**Aspartate beta-hydroxylase (ASPH), Equus caballus**

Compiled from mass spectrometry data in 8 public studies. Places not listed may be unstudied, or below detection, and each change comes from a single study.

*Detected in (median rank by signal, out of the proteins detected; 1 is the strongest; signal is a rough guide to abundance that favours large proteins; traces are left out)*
- myofibroblasts; no. 290 of 3200 (1 study)
- superficial digital flexor tendon; no. 400 of 4600 (1 study)
- common digital extensor tendon; no. 410 of 3800 (1 study)
- deep digital flexor tendon; no. 430 of 3900 (1 study)
- articular cartilage; no. 600 of 3000 (1 study)
- dental pulp; no. 330 of 880 (1 study)
- right atrium; no. 840 of 3900 (2 studies, 820 to 860)
- right ventricle; no. 1000 of 4600 (1 study)
- left ventricle; no. 990 of 3600 (2 studies, 970 to 1000)
- left atrium; no. 920 of 3100 (3 studies, 790 to 1100)
- endometrium; no. 940 of 2000 (1 study)